**Triticum aestivum phosphoglycerate mutase (2 3-diphosphoglycerate-independent) (LOC123079556)**

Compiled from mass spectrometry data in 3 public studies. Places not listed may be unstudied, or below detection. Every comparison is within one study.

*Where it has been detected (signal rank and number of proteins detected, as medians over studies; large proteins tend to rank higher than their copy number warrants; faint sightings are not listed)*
* root [no. 22 of 6100 (1 study)]
* leaf [no. 190 of 4100 (1 study)]
* yeast bread (Triticum aestivum with Saccharomyces cerevisiae) [no. 240 of 1400 (1 study)]
* sourdough bread (microbial community with Triticum aestivum) [no. 500 of 1800 (1 study)]